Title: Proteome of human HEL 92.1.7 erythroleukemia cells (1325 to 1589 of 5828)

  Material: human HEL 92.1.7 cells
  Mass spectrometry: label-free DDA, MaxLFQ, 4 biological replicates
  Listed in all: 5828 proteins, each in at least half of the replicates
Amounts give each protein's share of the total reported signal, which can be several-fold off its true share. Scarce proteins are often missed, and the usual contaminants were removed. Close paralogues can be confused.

  ARL8B [Q9NVJ2] | 0.013%
  NMT1 [P30419] | 0.013%
  ABCF2 [Q9UG63] | 0.013%
  NOC2L [Q9Y3T9] | 0.012%
  CUL3 [Q13618] | 0.012%
  POLD1 [P28340] | 0.012%
  RBM17 [Q96I25] | 0.012%
  LASP1 [Q14847] | 0.012%
  USP9X [Q93008] | 0.012%
  RRS1 [Q15050] | 0.012%
  TUBB6 [Q9BUF5] | 0.012%
  MTX1 [Q13505] | 0.012%
  VPS29 [Q9UBQ0] | 0.012%
  STRN [O43815] | 0.012%
  FAM98B [Q52LJ0] | 0.012%
  CPSF1 [Q10570] | 0.012%
  PLCB2 [Q00722] | 0.012%
  ESAM [Q96AP7] | 0.012%
  ZFR [Q96KR1] | 0.012%
  SMU1 [Q2TAY7] | 0.012%
  CWC27 [Q6UX04] | 0.012%
  MTCH2 [Q9Y6C9] | 0.012%
  FAF1 [Q9UNN5] | 0.012%
  ALDH9A1 [P49189] | 0.012%
  SLC25A24 [Q6NUK1] | 0.012%
  NDUFB10 [O96000] | 0.012%
  SCRIB [Q14160] | 0.012%
  DNAJB11 [Q9UBS4] | 0.012%
  IDH3B [O43837] | 0.012%
  MMS19 [Q96T76] | 0.012%
  BCAS2 [O75934] | 0.012%
  CRYZ [Q08257] | 0.012%
  RPAP3 [Q9H6T3] | 0.012%
  PPP2R2A [P63151] | 0.012%
  ASAH1 [Q13510] | 0.012%
  PHF5A [Q7RTV0] | 0.012%
  RUNX1 [Q01196] | 0.012%
  CPT2 [P23786] | 0.012%
  NOC3L [Q8WTT2] | 0.012%
  ELOB [Q15370] | 0.012%
  SNX5 [Q9Y5X3] | 0.012%
  GET3 [O43681] | 0.012%
  PSMB3 [P49720] | 0.012%
  UQCRB [P14927] | 0.012%
  GSTM1 [P09488] | 0.012%
  STIM1 [Q13586] | 0.012%
  NKRF [O15226] | 0.012%
  TUBB8/TUBB8B [Q3ZCM7] | 0.012%
  DDX27 [Q96GQ7] | 0.012%
  TFG [Q92734] | 0.012%
  PBRM1 [Q86U86] | 0.012%
  SRCAP [Q6ZRS2] | 0.012%
  GOLGB1 [Q14789] | 0.012%
  THOP1 [P52888] | 0.012%
  GAPVD1 [Q14C86] | 0.012%
  RBM10 [P98175] | 0.012%
  AP1G1 [O43747] | 0.012%
  HSPG2 [P98160] | 0.012%
  RBM26 [Q5T8P6] | 0.012%
  PSTPIP2 [Q9H939] | 0.012%
  UCHL3 [P15374] | 0.012%
  RAD21 [O60216] | 0.012%
  BAZ1A [Q9NRL2] | 0.012%
  HGS [O14964] | 0.012%
  STK10 [O94804] | 0.012%
  PFDN5 [Q99471] | 0.012%
  WNK1 [Q9H4A3] | 0.012%
  YOD1 [Q5VVQ6] | 0.012%
  TRIP12 [Q14669] | 0.012%
  PLPBP [O94903] | 0.012%
  VPS4B [O75351] | 0.012%
  CTNNBL1 [Q8WYA6] | 0.012%
  OCIAD1 [Q9NX40] | 0.012%
  SACM1L [Q9NTJ5] | 0.012%
  YTHDF3 [Q7Z739] | 0.012%
  XPOT [O43592] | 0.012%
  PPP3CA [Q08209] | 0.012%
  LGALS9 [O00182] | 0.012%
  USP15 [Q9Y4E8] | 0.011%
  SLC2A3/SLC2A14 [P11169] | 0.011%
  KIF2A [O00139] | 0.011%
  PSMB9 [P28065] | 0.011%
  NDUFA5 [Q16718] | 0.011%
  TOMM34 [Q15785] | 0.011%
  CAVIN1 [Q6NZI2] | 0.011%
  M6PR [P20645] | 0.011%
  SMS [P52788] | 0.011%
  KLC1 [Q07866] | 0.011%
  GMEB2 [Q9UKD1] | 0.011%
  STT3B [Q8TCJ2] | 0.011%
  MIX23 [Q4VC31] | 0.011%
  RTN3 [O95197] | 0.011%
  ARHGAP25 [P42331] | 0.011%
  PSME4 [Q14997] | 0.011%
  SEC13 [P55735] | 0.011%
  PCM1 [Q15154] | 0.011%
  NDRG3 [Q9UGV2] | 0.011%
  FTSJ3 [Q8IY81] | 0.011%
  DNPEP [Q9ULA0] | 0.011%
  ASCC3 [Q8N3C0] | 0.011%
  PSMB4 [P28070] | 0.011%
  CUL2 [Q13617] | 0.011%
  AP3B1 [O00203] | 0.011%
  SNX1 [Q13596] | 0.011%
  COPS3 [Q9UNS2] | 0.011%
  XPO7 [Q9UIA9] | 0.011%
  THOC5 [Q13769] | 0.011%
  SLK [Q9H2G2] | 0.011%
  EXOC4 [Q96A65] | 0.011%
  NUP107 [P57740] | 0.011%
  ARID1A [O14497] | 0.011%
  YLPM1 [P49750] | 0.011%
  HAT1 [O14929] | 0.011%
  BCAT1 [P54687] | 0.011%
  AGK [Q53H12] | 0.011%
  PRKACB [P22694] | 0.011%
  POLDIP3 [Q9BY77] | 0.011%
  SF3B6 [Q9Y3B4] | 0.011%
  NAXE [Q8NCW5] | 0.011%
  NUP62 [P37198] | 0.011%
  AGL [P35573] | 0.011%
  MAD1L1 [Q9Y6D9] | 0.011%
  UTP15 [Q8TED0] | 0.011%
  MRPL46 [Q9H2W6] | 0.011%
  PTCD3 [Q96EY7] | 0.011%
  QKI [Q96PU8] | 0.011%
  TMED10 [P49755] | 0.011%
  RAB1B [Q9H0U4] | 0.011%
  NOP14 [P78316] | 0.011%
  ANXA1 [P04083] | 0.011%
  MOB1A [Q9H8S9] | 0.011%
  GRK2 [P25098] | 0.011%
  ATP5IF1 [Q9UII2] | 0.011%
  PPIH [O43447] | 0.011%
  RFC5 [P40937] | 0.011%
  JPT1 [Q9UK76] | 0.011%
  EIF2B3 [Q9NR50] | 0.011%
  ACY1 [Q03154] | 0.011%
  FSCN1 [Q16658] | 0.011%
  SNX2 [O60749] | 0.011%
  PAPSS1 [O43252] | 0.011%
  UBQLN1 [Q9UMX0] | 0.011%
  SPTLC1 [O15269] | 0.011%
  ACTBL2 [Q562R1] | 0.011%
  PPT1 [P50897] | 0.011%
  DUSP23 [Q9BVJ7] | 0.011%
  CLPX [O76031] | 0.011%
  UBXN1 [Q04323] | 0.011%
  CTR9 [Q6PD62] | 0.011%
  LIG3 [P49916] | 0.011%
  VAMP8 [Q9BV40] | 0.011%
  GMFG [O60234] | 0.011%
  SIN3A [Q96ST3] | 0.011%
  NDUFV1 [P49821] | 0.011%
  APBB1IP [Q7Z5R6] | 0.011%
  SMARCD2 [Q92925] | 0.011%
  TMA16 [Q96EY4] | 0.011%
  RBM15 [Q96T37] | 0.011%
  CRKL [P46109] | 0.01%
  RNF40 [O75150] | 0.01%
  SCAMP3 [O14828] | 0.01%
  DNAJC2 [Q99543] | 0.01%
  SLC25A1 [P53007] | 0.01%
  ZMPSTE24 [O75844] | 0.01%
  EML4 [Q9HC35] | 0.01%
  PLA2G4A [P47712] | 0.01%
  PPM1F [P49593] | 0.01%
  AP3D1 [O14617] | 0.01%
  NDUFS2 [O75306] | 0.01%
  PGRMC1 [O00264] | 0.01%
  AQR [O60306] | 0.01%
  GNB4 [Q9HAV0] | 0.01%
  LSM14A [Q8ND56] | 0.01%
  SAMM50 [Q9Y512] | 0.01%
  SLC25A13 [Q9UJS0] | 0.01%
  NOB1 [Q9ULX3] | 0.01%
  ATP5ME [P56385] | 0.01%
  SGTA [O43765] | 0.01%
  ECHDC1 [Q9NTX5] | 0.01%
  MYCBP [Q99417] | 0.01%
  AP2M1 [Q96CW1] | 0.01%
  PECAM1 [P16284] | 0.01%
  DFFA [O00273] | 0.01%
  ARID2 [Q68CP9] | 0.01%
  CPSF7 [Q8N684] | 0.01%
  DICER1 [Q9UPY3] | 0.01%
  CUTA [O60888] | 0.01%
  EMD [P50402] | 0.01%
  TPD52L2 [O43399] | 0.01%
  SMARCE1 [Q969G3] | 0.01%
  ATAD2 [Q6PL18] | 0.01%
  KRR1 [Q13601] | 0.01%
  IGF2R [P11717] | 0.01%
  ADAM10 [O14672] | 0.01%
  SUMO1 [P63165] | 0.01%
  DNAJC11 [Q9NVH1] | 0.01%
  EEF1E1 [O43324] | 0.01%
  LRBA [P50851] | 0.01%
  MPHOSPH10 [O00566] | 0.01%
  UFL1 [O94874] | 0.01%
  MTX2 [O75431] | 0.01%
  EIF2B1 [Q14232] | 0.01%
  HSPA14 [Q0VDF9] | 0.01%
  HERC2 [O95714] | 0.01%
  CLEC11A [Q9Y240] | 0.01%
  COX7C [P15954] | 0.01%
  OGT [O15294] | 0.01%
  AKR7A2 [O43488] | 0.01%
  RFC4 [P35249] | 0.01%
  MAP4K4 [O95819] | 0.01%
  TSNAX [Q99598] | 0.01%
  AP1M1 [Q9BXS5] | 0.01%
  RNF20 [Q5VTR2] | 0.01%
  GPX7 [Q96SL4] | 0.01%
  AHCYL1 [O43865] | 0.0099%
  SSR1 [P43307] | 0.0099%
  XAB2 [Q9HCS7] | 0.0099%
  DDX47 [Q9H0S4] | 0.0099%
  WDR82 [Q6UXN9] | 0.0099%
  AHCTF1 [Q8WYP5] | 0.0099%
  RPL35 [P42766] | 0.0099%
  HSD17B12 [Q53GQ0] | 0.0099%
  SWAP70 [Q9UH65] | 0.0099%
  CTSB [P07858] | 0.0099%
  WDR3 [Q9UNX4] | 0.0099%
  EIF2AK2 [P19525] | 0.0099%
  PSMD14 [O00487] | 0.0099%
  EIF2B2 [P49770] | 0.0099%
  CCDC6 [Q16204] | 0.0099%
  NDUFV3 [P56181] | 0.0098%
  NBEAL2 [Q6ZNJ1] | 0.0098%
  SEC24C [P53992] | 0.0098%
  UPF2 [Q9HAU5] | 0.0098%
  IK [Q13123] | 0.0098%
  LARP4B [Q92615] | 0.0098%
  UBA5 [Q9GZZ9] | 0.0097%
  SRSF5 [Q13243] | 0.0097%
  CENPF [P49454] | 0.0097%
  RRP9 [O43818] | 0.0097%
  SYK [P43405] | 0.0097%
  SEC61B [P60468] | 0.0097%
  RAB3GAP1 [Q15042] | 0.0097%
  RBM27 [Q9P2N5] | 0.0097%
  NCKAP1L [P55160] | 0.0097%
  CLASP1 [Q7Z460] | 0.0097%
  MCMBP [Q9BTE3] | 0.0097%
  BMS1 [Q14692] | 0.0097%
  GRSF1 [Q12849] | 0.0097%
  ARF4 [P18085] | 0.0097%
  GBF1 [Q92538] | 0.0096%
  GAR1 [Q9NY12] | 0.0096%
  RAC1 [P63000] | 0.0096%
  ACAA2 [P42765] | 0.0096%
  RAB35 [Q15286] | 0.0096%
  SKIC8 [Q9GZS3] | 0.0096%
  PAFAH1B1 [P43034] | 0.0096%
  PPA2 [Q9H2U2] | 0.0096%
  SLC16A1 [P53985] | 0.0096%
  SRPK1 [Q96SB4] | 0.0096%
  FRG1 [Q14331] | 0.0095%
  TBCE [Q15813] | 0.0095%
  ADI1 [Q9BV57] | 0.0095%
  TIMM13 [Q9Y5L4] | 0.0095%
  PFDN1 [O60925] | 0.0095%
  HGH1 [Q9BTY7] | 0.0095%